Tetratricopeptide repeat domain 9C (ttc9c) in Danio rerio

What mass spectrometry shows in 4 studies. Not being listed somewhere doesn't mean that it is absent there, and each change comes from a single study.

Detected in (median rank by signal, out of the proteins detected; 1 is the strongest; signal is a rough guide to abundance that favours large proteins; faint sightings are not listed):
  sperm — no. 810 of 4700 (1 study)
  embryo — no. 860 of 3800 (1 study)
  atrium — no. 3000 of 5300 (1 study)
  ventricle — no. 3100 of 5000 (1 study)
  larval trunk — no. 3700 of 5700 (1 study)